Sus scrofa CLMN – Calmin

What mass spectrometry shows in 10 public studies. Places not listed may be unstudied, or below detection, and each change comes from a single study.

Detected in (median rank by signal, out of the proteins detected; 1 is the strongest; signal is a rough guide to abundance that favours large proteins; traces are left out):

- sperm [rank 400 of 1500 (2 studies, 180 to 610)]
- sperm [rank 850 of 1700 (1 study)]
- kidney [rank 1900 of 3300 (1 study)]
- liver [rank 2900 of 5600 (1 study)]
- endometrium [rank 2900 of 5100 (1 study)]
- caudate nucleus [rank 2900 of 5100 (1 study)]
- anterior pituitary cells [rank 4100 of 6400 (1 study)]
- pituitary gland [rank 4200 of 6400 (1 study)]
- pancreatic ductal organoids [rank 5500 of 8300 (1 study)]